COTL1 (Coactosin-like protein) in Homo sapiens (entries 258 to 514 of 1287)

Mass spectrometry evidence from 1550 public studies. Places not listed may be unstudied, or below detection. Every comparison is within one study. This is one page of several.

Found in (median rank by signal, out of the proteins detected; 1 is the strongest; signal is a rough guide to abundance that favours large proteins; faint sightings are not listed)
- 3D bone model; rank 380 of 3300 (1 study)
- keratinocytes; rank 420 of 4100 (6 studies, 210 to 660)
- dermal microvascular endothelial cells; rank 550 of 6700 (2 studies, 260 to 830)
- epiretinal membrane; rank 230 of 1200 (1 study)
- THP-1 macrophages (Homo sapiens with Vaccinia virus); rank 570 of 7200 (1 study)
- HL-60 cells; rank 500 of 5400 (5 studies, 200 to 630)
- blastocyst; rank 520 of 5800 (1 study)
- synovial fibroblasts; rank 440 of 4100 (2 studies, 410 to 460)
- low-grade serous ovarian cancer cells; rank 400 of 3400 (1 study)
- distal colon; rank 270 of 1600 (1 study)
- HUVEC; rank 530 of 6000 (7 studies, 240 to 1100)
- proximal colon; rank 270 of 1600 (1 study)
- DKFZ-BT40 cells; rank 520 of 5600 (1 study)
- BT12 cells; rank 330 of 2400 (1 study)
- hippocampus; rank 440 of 4100 (4 studies, 380 to 1300)
- PSN1 cells; rank 650 of 8900 (1 study)
- AML cells; rank 540 of 6000 (3 studies, 500 to 2500)
- brain microvascular endothelial cells; rank 480 of 4900 (5 studies, 390 to 520)
- terminal ileum; rank 270 of 1500 (1 study)
- mural thrombus; rank 290 of 1700 (1 study)
- HCC827 cells; rank 470 of 4500 (2 studies, 410 to 530)
- kidney organoids; rank 430 of 3800 (2 studies, 400 to 470)
- iPSC-derived neuronal cells; rank 620 of 7600 (1 study)
- HFFF-TERT fibroblasts (Homo sapiens with Vaccinia virus); rank 590 of 6900 (2 studies, 470 to 710)
- kidney tubulointerstitium; rank 590 of 6800 (1 study)
- umbilical vein endothelial cells; rank 460 of 4100 (6 studies, 250 to 1100)
- colon submucosa/wall; rank 390 of 3000 (1 study)
- MOLM-13 cells; rank 540 of 5800 (3 studies, 500 to 650)
- Kasumi-1 cells; rank 480 of 4500 (3 studies, 350 to 540)
- RPE1 cells; rank 390 of 3000 (6 studies, 160 to 460)
- lymph node; rank 320 of 2000 (1 study)
- neurons; rank 550 of 5800 (1 study)
- A549 cells (Homo sapiens with Influenza B virus); rank 530 of 5300 (1 study)
- aortic endothelial cells; rank 570 of 6100 (2 studies, 550 to 590)
- bronchial epithelial cells (Homo sapiens with Severe acute respiratory syndrome coronavirus 2); rank 530 of 5400 (1 study)
- pleura; rank 540 of 5500 (1 study)
- Caki-2 cells; rank 340 of 2100 (2 studies, 300 to 370)
- THP-1 cells (Homo sapiens with Semliki Forest virus); rank 520 of 4900 (1 study)
- Burkitt lymphoma tumor; rank 510 of 4900 (1 study)
- AML blasts; rank 560 of 5800 (2 studies, 460 to 650)
- U-87 MG cells; rank 530 of 5200 (4 studies, 320 to 2100)
- HFF-1 cells (Homo sapiens with Monkeypox virus); rank 410 of 3000 (1 study)
- SK-OV-3 cells; rank 460 of 3900 (5 studies, 170 to 910)
- OCI-AML3 cells; rank 490 of 4300 (3 studies, 380 to 730)
- gingival crevicular fluid (Homo sapiens with microbial community); rank 370 of 2500 (1 study)
- CA1 region of hippocampus; rank 540 of 5300 (1 study)
- meibomian gland carcinoma cells; rank 460 of 3800 (1 study)
- HMy2.C1R cells; rank 660 of 7700 (1 study)
- NT2-D1 cells; rank 520 of 4800 (1 study)
- KURAMOCHI cells; rank 530 of 5100 (1 study)
- GAMG cells; rank 630 of 7000 (2 studies, 590 to 660)
- osteoblasts; rank 630 of 7100 (1 study)
- sputum; rank 280 of 1400 (4 studies, 150 to 500)
- coronary artery endothelial cells; rank 470 of 3900 (4 studies, 330 to 790)
- brain; rank 500 of 4500 (4 studies, 450 to 910)
- midbrain organoids; rank 500 of 4400 (2 studies, 320 to 680)
- MCF10A cells; rank 440 of 3400 (11 studies, middle half 300 to 710)
- oral squamous cell carcinoma tissue; rank 310 of 1700 (1 study)
- 3D intestinal model; rank 250 of 1100 (1 study)
- fibroblasts (Homo sapiens with human cytomegalovirus); rank 620 of 6600 (1 study)
- NB4 cells; rank 540 of 4900 (2 studies, 240 to 830)
- pericytes (Homo sapiens with Severe acute respiratory syndrome coronavirus 2); rank 620 of 6500 (1 study)
- duodenum; rank 300 of 1500 (1 study)
- HFFF-TERT fibroblasts; rank 640 of 6900 (2 studies, 430 to 850)
- HGEK-16 gingival keratinocytes; rank 430 of 3100 (1 study)
- HaCaT cells (Homo sapiens with Human alphaherpesvirus 1); rank 590 of 5800 (1 study)
- UT-7 cells; rank 590 of 5900 (1 study)
- pancreatic stellate cells; rank 400 of 2600 (2 studies, 150 to 650)
- Jurkat cells; rank 550 of 5000 (20 studies, middle half 300 to 770)
- hippocampal graft (Homo sapiens with Mus musculus); rank 680 of 7600 (1 study)
- tumor-associated macrophages; rank 530 of 4700 (2 studies, 120 to 940)
- colon; rank 520 of 4300 (9 studies, middle half 480 to 650)
- carotid artery; rank 360 of 2200 (1 study)
- retina; rank 500 of 4100 (2 studies, 470 to 540)
- MEG-01 cells; rank 670 of 7300 (2 studies, 650 to 700)
- high-grade glioma; rank 460 of 3500 (2 studies, 460 to 470)
- MOLT-16 cells; rank 460 of 3400 (1 study)
- brain organoids (Homo sapiens with Oropouche virus); rank 570 of 5200 (1 study)
- intestinal organoid monolayers (Homo sapiens with microbial community); rank 630 of 6300 (1 study)
- pericytes; rank 640 of 6500 (1 study)
- cortical organoids; rank 550 of 4800 (5 studies, 270 to 1400)
- SK-N-SH cells (Homo sapiens with Severe acute respiratory syndrome coronavirus 2); rank 540 of 4600 (1 study)
- gingival crevicular fluid; rank 240 of 880 (1 study)
- PL-21 cells; rank 600 of 5700 (1 study)
- OMM2.5 cells; rank 460 of 3400 (1 study)
- cholangiocytes; rank 690 of 7500 (1 study)
- pluripotent stem cell-derived neurons; rank 510 of 4100 (1 study)
- germinal vesicle oocytes; rank 620 of 6000 (1 study)
- lung adenocarcinoma cells; rank 600 of 5600 (3 studies, 350 to 610)
- jejunal mucosa; rank 650 of 6400 (1 study)
- pancreatic ductal adenocarcinoma cells; rank 310 of 1400 (1 study)
- differentiated neurons; rank 460 of 3200 (1 study)
- gastric cancer cell lines; rank 700 of 7500 (1 study)
- HCT116 cells; rank 580 of 5100 (34 studies, middle half 420 to 690)
- ovarian clear cell carcinoma cells; rank 640 of 6100 (1 study)
- testicular peritubular cells; rank 410 of 2600 (2 studies, 340 to 490)
- leukocytes; rank 240 of 880 (1 study)
- Caco-2 cells (Homo sapiens with Severe acute respiratory syndrome coronavirus 2); rank 580 of 5100 (4 studies, 220 to 990)
- trophectoderm-like cells; rank 770 of 8600 (1 study)
- cultured breast cell line; rank 690 of 6900 (1 study)
- SIG-M5 cells; rank 640 of 5800 (1 study)
- brown adipocytes; rank 460 of 3100 (1 study)
- SK-MEL-28 cells; rank 700 of 7000 (2 studies, 600 to 800)
- pericytes (Homo sapiens with Human immunodeficiency virus 1 with Severe acute respiratory syndrome coronavirus 2); rank 680 of 6500 (1 study)
- bronchial epithelial cells (Homo sapiens with Severe acute respiratory syndrome-related coronavirus); rank 620 of 5400 (1 study)
- menstrual blood-derived mesenchymal stem cells; rank 300 of 1300 (1 study)
- KM12C cells; rank 700 of 6800 (1 study)
- iPSC-derived podocytes; rank 500 of 3400 (1 study)
- exocrine pancreas parenchyma; rank 420 of 2500 (1 study)
- OCI cells; rank 460 of 2900 (1 study)
- bronchial epithelial cells; rank 520 of 3700 (3 studies, 340 to 1100)
- HFFF-TERT fibroblasts (Homo sapiens with human cytomegalovirus); rank 650 of 5800 (1 study)
- Hs 578T cells; rank 650 of 5600 (2 studies, 630 to 660)
- myotubes; rank 510 of 3500 (2 studies, 290 to 720)
- skull; rank 560 of 4200 (2 studies, 380 to 750)
- Panc 10.05 cells; rank 640 of 5500 (1 study)
- MKN cells; rank 410 of 2200 (1 study)
- HT-29 cells; rank 740 of 7100 (6 studies, 490 to 1500)
- skeletal muscle myotubes; rank 510 of 3400 (2 studies, 180 to 840)
- amniotic fluid cells; rank 360 of 1800 (3 studies, 290 to 440)
- myoblasts; rank 450 of 2700 (2 studies, 260 to 640)
- JHOC-5 cells; rank 720 of 6900 (2 studies, 680 to 770)
- Ishikawa cells; rank 640 of 5400 (2 studies, 540 to 750)
- HCT-15 cells; rank 670 of 5900 (2 studies, 400 to 950)
- glioblastoma; rank 510 of 3400 (8 studies, middle half 320 to 790)
- vertebra bone marrow; rank 650 of 5400 (1 study)
- synovial membrane; rank 730 of 7000 (1 study)
- white matter; rank 390 of 2000 (6 studies, 230 to 630)
- RKO cells; rank 640 of 5200 (9 studies, middle half 580 to 860)
- IGROV1 cells; rank 640 of 5200 (1 study)
- dental pulp; rank 260 of 870 (1 study)
- cancer-associated fibroblasts; rank 720 of 6700 (2 studies, 450 to 1000)
- 3D intestinal model (Homo sapiens with Entamoeba histolytica); rank 310 of 1200 (1 study)
- lung tumor; rank 610 of 4700 (5 studies, 320 to 1400)
- AGS cells; rank 640 of 5300 (3 studies, 350 to 740)
- BT-549 cells; rank 680 of 5900 (4 studies, 240 to 1300)
- OCI-AML5 cells; rank 680 of 5900 (1 study)
- astrocytes (Homo sapiens with Human immunodeficiency virus 1 with Severe acute respiratory syndrome coronavirus 2); rank 670 of 5600 (1 study)
- MDA-MB-231 cells; rank 580 of 4100 (40 studies, middle half 390 to 890)
- peripheral blood leukemia cells; rank 680 of 5600 (3 studies, 360 to 860)
- H292 cells; rank 370 of 1700 (1 study)
- sonicate fluid; rank 390 of 1900 (2 studies, 180 to 610)
- glioblastoma primary cells; rank 520 of 3200 (1 study)
- HT-1080 cells; rank 650 of 5000 (5 studies, 310 to 800)
- 786-O cells; rank 400 of 1900 (2 studies, 330 to 480)
- WM-266-4 cells; rank 460 of 2500 (1 study)
- ovarian tumor; rank 790 of 7300 (3 studies, 550 to 890)
- bone marrow mesenchymal stromal cells; rank 640 of 4800 (2 studies, 420 to 860)
- ACH-3P cells; rank 470 of 2600 (1 study)
- NCI-H1650 cells; rank 540 of 3300 (1 study)
- kidney tubules; rank 650 of 5000 (1 study)
- intestine; rank 430 of 2200 (1 study)
- Tig120 fibroblasts; rank 550 of 3500 (1 study)
- U2OS cells; rank 660 of 5000 (19 studies, middle half 380 to 1100)
- colorectal tumor; rank 600 of 4000 (5 studies, 470 to 1600)
- A431/CCKBR cells; rank 560 of 3500 (1 study)
- MelJuSo cells; rank 670 of 5000 (2 studies, 400 to 940)
- fibroblasts; rank 780 of 6800 (5 studies, 490 to 1000)
- skeletal muscle interstitial fluid; rank 180 of 380 (1 study)
- AC16 cells; rank 760 of 6500 (2 studies, 640 to 890)
- H4 neuroglioma cells; rank 560 of 3500 (1 study)
- pancreatic ductal adenocarcinoma xenograft (Homo sapiens with Mus musculus); rank 510 of 2800 (1 study)
- cancer cell lines; rank 800 of 6900 (2 studies, 560 to 1000)
- semen; rank 410 of 1800 (1 study)
- drain fluid; rank 370 of 1500 (1 study)
- aortic valve; rank 600 of 3800 (1 study)
- surgical drain fluid; rank 400 of 1700 (1 study)
- HFFF2 cells (Homo sapiens with Human betaherpesvirus 5); rank 800 of 6800 (1 study)
- cultured cancer cells; rank 880 of 8300 (1 study)
- double-positive cells; rank 740 of 5800 (1 study)
- SW1463 cells; rank 910 of 8600 (1 study)
- lymph node perfusate; rank 380 of 1500 (1 study)
- WPMY-1 cells; rank 540 of 3100 (1 study)
- urothelial cells; rank 850 of 7500 (1 study)
- pancreatic neuroendocrine neoplasm; rank 820 of 7000 (1 study)
- urothelial cells (Homo sapiens with BK polyomavirus); rank 860 of 7500 (1 study)
- femoral artery; rank 600 of 3600 (1 study)
- saliva; rank 280 of 790 (7 studies, 150 to 500)
- induced pluripotent stem cells; rank 850 of 7300 (18 studies, middle half 600 to 1400)
- gingival fibroblasts (Homo sapiens with Human alphaherpesvirus 1); rank 720 of 5200 (1 study)
- bone marrow stromal cells; rank 530 of 2800 (2 studies, 210 to 850)
- cerebral organoids; rank 740 of 5400 (9 studies, middle half 610 to 1000)
- HK-2 cells; rank 680 of 4600 (2 studies, 620 to 740)
- endometrium; rank 630 of 4000 (1 study)
- wound fluid; rank 280 of 750 (1 study)
- MDA-MB-468 cells; rank 760 of 5600 (5 studies, 330 to 1600)
- H226 cells; rank 570 of 3100 (1 study)
- MSTO-211H spheroids; rank 190 of 360 (1 study)
- colon mucosa; rank 620 of 3700 (4 studies, 390 to 1200)
- pancreatic cancer cells; rank 850 of 7000 (2 studies, 610 to 1100)
- glomeruli; rank 410 of 1600 (3 studies, 180 to 530)
- SaOS-2 cells; rank 750 of 5400 (2 studies, 400 to 1100)
- stem cell-derived islets; rank 700 of 4700 (1 study)
- Huh7 cells (Homo sapiens with SARS coronavirus); rank 820 of 6500 (1 study)
- N/TERT keratinocytes; rank 700 of 4700 (1 study)
- 2-cell embryo; rank 800 of 6100 (1 study)
- lymphoma cell lines; rank 980 of 9100 (1 study)
- TEX cells; rank 850 of 6800 (1 study)
- hCMEC/D3 cells; rank 770 of 5500 (2 studies, 260 to 1300)
- peripheral blood AML blasts; rank 770 of 5500 (1 study)
- cerebellar cortex; rank 400 of 1500 (1 study)
- subcutaneous adipose tissue; rank 580 of 3100 (4 studies, 380 to 1700)
- dorsolateral prefrontal cortex; rank 560 of 2800 (1 study)
- NCI-H292 cells; rank 470 of 2000 (1 study)
- LM3 cells; rank 770 of 5300 (1 study)
- entorhinal cortex; rank 740 of 4800 (1 study)
- placenta; rank 420 of 1600 (3 studies, 170 to 820)
- HaCaT cells; rank 540 of 2500 (9 studies, middle half 290 to 910)
- iPSC-derived retinal pigment epithelium; rank 930 of 7600 (1 study)
- Caco-2 cells; rank 730 of 4500 (7 studies, 200 to 1400)
- embryoid bodies; rank 920 of 7200 (1 study)
- giant cell tumor of bone cells; rank 920 of 7000 (1 study)
- induced hepatocytes; rank 840 of 5900 (1 study)
- Huh7 xenograft tumor (Homo sapiens with Mus musculus); rank 730 of 4400 (1 study)
- LS180 cells; rank 1200 of 11000 (1 study)
- macrophages; rank 670 of 3600 (2 studies, 85 to 1200)
- sensorimotor cortex; rank 630 of 3200 (1 study)
- breast; rank 570 of 2600 (5 studies, 400 to 1200)
- SF188 cells; rank 580 of 2800 (1 study)
- substantia nigra; rank 630 of 3200 (4 studies, 290 to 1100)
- LS1034 cells; rank 990 of 7900 (1 study)
- fibroblastic foci; rank 500 of 2000 (2 studies, 470 to 530)
- H4 cells; rank 800 of 5100 (1 study)
- CHME3 cells; rank 690 of 3800 (1 study)
- EOL-1 cells; rank 860 of 5900 (1 study)
- urinary bladder; rank 630 of 3100 (2 studies, 370 to 890)
- frontal cortex; rank 670 of 3500 (6 studies, 450 to 1400)
- A2780 cells; rank 880 of 6100 (4 studies, 380 to 2500)
- medulloblastoma; rank 990 of 7700 (2 studies, 930 to 1100)
- GSC456 glioblastoma stem cells; rank 950 of 7000 (1 study)
- HD-MB03 cells; rank 750 of 4300 (2 studies, 420 to 1100)
- lymphoblastoid cells; rank 680 of 3600 (2 studies, 560 to 810)
- iPSC-derived astrocytes; rank 950 of 6800 (4 studies, 200 to 2100)
- intestinal epithelial cell monolayers; rank 860 of 5500 (1 study)
- cerebellum; rank 710 of 3700 (5 studies, 120 to 1100)
- melanoma tumor; rank 600 of 2700 (1 study)
- glioblastoma tumor; rank 650 of 3100 (1 study)
- telencephalic organoids; rank 900 of 5900 (1 study)
- iPSC-derived cardiomyocytes; rank 920 of 6100 (6 studies, 330 to 2600)
- carotid atherosclerotic plaque; rank 650 of 3000 (2 studies, 620 to 680)
- U-937 cells; rank 820 of 4900 (7 studies, 210 to 1100)
- colon goblet cells; rank 970 of 6800 (1 study)
- dermal interstitial fluid; rank 420 of 1300 (1 study)
- JJN-3 cells; rank 1100 of 8400 (1 study)
- infrarenal aorta; rank 580 of 2300 (1 study)
- skull bone marrow; rank 790 of 4300 (1 study)
- A549-hACE2 cells (Homo sapiens with Severe acute respiratory syndrome coronavirus 2); rank 980 of 6700 (1 study)
- medulloblastoma tumor; rank 1100 of 8300 (1 study)
- middle temporal gyrus; rank 690 of 3200 (1 study)
- thyroid; rank 530 of 1900 (3 studies, 310 to 730)
- ovarian carcinoma; rank 810 of 4400 (1 study)
- neuroblastoma cells; rank 580 of 2300 (2 studies, 500 to 670)
- UM-UC-3 cells; rank 780 of 4100 (2 studies, 540 to 1000)
- fibroblasts (Homo sapiens with Murine respirovirus); rank 1000 of 7300 (1 study)
- LN-18 cells; rank 580 of 2300 (1 study)
- hepatic progenitor cells; rank 710 of 3400 (1 study)
- medulla oblongata; rank 660 of 2900 (1 study)